Title: PA0063 (Aminopeptidase), Pseudomonas aeruginosa

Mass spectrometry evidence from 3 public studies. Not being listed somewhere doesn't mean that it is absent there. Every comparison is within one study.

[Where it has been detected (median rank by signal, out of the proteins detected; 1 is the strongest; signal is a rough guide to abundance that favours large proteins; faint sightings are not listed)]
cultured cells (Pseudomonas aeruginosa with Pseudomonas phage WCHPA-P1); no. 1200 of 3400 (1 study)
cultured cells; no. 2200 of 4100 (1 study)

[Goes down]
Pseudomonas aeruginosa PAO1 cells | 10 µM D3 vs DMSO | 1.7x (n=4)